# RPGRIP1, X-linked retinitis pigmentosa GTPase regulator-interacting protein 1 in Homo sapiens

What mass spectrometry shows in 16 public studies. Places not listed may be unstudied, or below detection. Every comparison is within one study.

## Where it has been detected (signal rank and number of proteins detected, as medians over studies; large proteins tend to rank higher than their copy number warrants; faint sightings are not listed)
• GAMG cells	no. 1400 of 7400 (1 study)
• anus	no. 1200 of 2600 (1 study)
• hepatocytes	no. 2000 of 3200 (2 studies, 1700 to 2300)
• D283 Med cells	no. 3600 of 9600 (1 study)
• synovial fibroblasts	no. 3100 of 6000 (1 study)
• peripheral blood leukemia cells	no. 3100 of 5800 (1 study)
• peripheral blood AML blasts	no. 3100 of 5500 (1 study)
• brain microvascular endothelial cells	no. 2700 of 4100 (1 study)
• bone marrow mesenchymal stromal cells	no. 3300 of 5800 (1 study)
• JJN-3 cells	no. 4300 of 8400 (1 study)
• 22Rv1 cells	no. 3300 of 5100 (1 study)
• enteroids	no. 3800 of 6300 (1 study)
• NCI-H929 cells	no. 4500 of 8500 (1 study)
• HepG2 cells	no. 5400 of 7800 (1 study)

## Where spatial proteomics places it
• cytoplasm (UniProt gives cell projection and cilium)	MRC-5 cells, fibroblasts

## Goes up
• differentiated polarized monolayers of human ARPE-19 cells | LPS (24 h) vs untreated | 1.6-fold (n=3)

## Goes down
• primary human kidney proximal tubular epithelial cells (hTECs) expanded in culture | TGF-β for 48 h (samples labelled tgfb_2ug) vs untreated | 1.3-fold (n=3)
• human ReNcell neural stem cells differentiated into neurons | day 18 vs day 0 of neuronal induction, 2D culture | 1.7-fold (n=2)
• human ReNcell neural stem cells differentiated into neurons | day 8 vs day 0 of neuronal induction, 3D culture | 1.6-fold (n=2)
• human ReNcell neural stem cells differentiated into neurons | day 18 vs day 0 of neuronal induction, 3D culture | 2.4-fold (n=2)